Title: N-Acetyltaurine

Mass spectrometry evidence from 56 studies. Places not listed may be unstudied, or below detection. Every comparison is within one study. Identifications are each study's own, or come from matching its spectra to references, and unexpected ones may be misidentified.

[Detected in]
blood plasma (Homo sapiens) | 10 studies
blood serum (Homo sapiens) | 4 studies
blood serum (Mus musculus) | 4 studies
blood plasma (Mus musculus) | 4 studies
urine (Homo sapiens) | 3 studies
cecal contents (Mus musculus) | 3 studies
gastrocnemius muscle (Mus musculus) | 3 studies
skeletal muscle (Bos taurus) | 2 studies
feces (Homo sapiens) | 2 studies
colon contents (Mus musculus) | 2 studies
right ventricle (Rattus norvegicus) | 2 studies
MDCK cells (Canis lupus familiaris) | 1 study
blood serum (Homo sapiens with Plasmodium falciparum) | 1 study
liver (Homo sapiens) | 1 study
fallopian tube epithelial cells (Homo sapiens) | 1 study
ovarian cancer cells (Homo sapiens) | 1 study
left ventricle (Homo sapiens) | 1 study
cerebrospinal fluid (Homo sapiens) | 1 study
U2OS cells (Homo sapiens) | 1 study
A549 cells (Homo sapiens) | 1 study
IMR-90 cells (Homo sapiens) | 1 study
clear cell renal cell carcinoma (Homo sapiens) | 1 study
kidney (Homo sapiens) | 1 study
cecal contents (Mus musculus with Clostridioides difficile) | 1 study
lung (Mus musculus) | 1 study
feces (Mus musculus) | 1 study
blood plasma (Mus musculus with Plasmodium chabaudi) | 1 study
CD4+ T cells (Mus musculus) | 1 study
cecum (Mus musculus with Escherichia coli) | 1 study
cecum (Mus musculus) | 1 study
kidney epithelial cells (Mus musculus) | 1 study
spleen B cells (Mus musculus) | 1 study
cultured kidney cells (Mus musculus) | 1 study
heart (Mus musculus) | 1 study
colon mucosa (Mus musculus) | 1 study
stomach contents (Mus musculus) | 1 study
proximal small intestine contents (Mus musculus) | 1 study
mid small intestine contents (Mus musculus) | 1 study
distal small intestine contents (Mus musculus) | 1 study
bronchoalveolar lavage fluid (Mus musculus) | 1 study
extensor digitorum longus muscle (Mus musculus) | 1 study
soleus muscle (Mus musculus) | 1 study
rumen fluid (Ovis aries) | 1 study
fruit (Phoenix dactylifera) | 1 study
hippocampus (Rattus norvegicus) | 1 study
blood plasma (Rattus norvegicus) | 1 study
feces (microbial community with Homo sapiens) | 1 study
seawater (microbial community) | 1 study
sea ice (microbial community) | 1 study
oceanic water column (microbial community) | 1 study

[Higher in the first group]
human A549 lung cancer cells with doxycycline-inducible NRF2 shRNA and shRNA-resistant full-length NRF2; doxycycline (endogenous NRF2 knockdown, full-length NRF2 rescue) vs no doxycycline: 1.8× (n=4)
serum of male C57BL/6 STAM-model mice at 4 weeks of age; STZ plus high-fat diet (STAM) vs control at 4 weeks of age: 1.5× (n=5)

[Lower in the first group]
cecal content of cefoperazone-treated adult C57BL/6 mice; 30 h after C. difficile challenge vs before challenge: 4.4× (n=7)
lung tissue of adult male C57BL/6J mice; ozone vs air, both on control water: 1.6× (n=8)
splenic B cells isolated from mice; SCAP knockout vs wild type, anti-CD40 24 h: 2.2× (n=4)
human U2OS osteosarcoma cells with AP20187-dimerizable PERK; AP20187 24 h vs vehicle, wild-type ATF4: 1.7× (n=3)